TCDM_06535, Uncharacterized protein, Trypanosoma cruzi

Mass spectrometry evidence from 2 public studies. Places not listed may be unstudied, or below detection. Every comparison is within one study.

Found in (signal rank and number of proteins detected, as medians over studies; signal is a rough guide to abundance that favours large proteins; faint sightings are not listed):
  cultured cells	rank 1400 of 3700 (1 study)
  cultured cells (Trypanosoma cruzi with Rattus norvegicus)	rank 2100 of 3100 (1 study)

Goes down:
  Trypanosoma cruzi Sylvio X10 cell culture-derived trypomastigotes from infected H9-C2 cardiomyocyte cultures vs Trypanosoma cruzi Sylvio X10 epimastigotes from axenic culture; cell-derived trypomastigotes vs epimastigotes: 1.7× (n=4)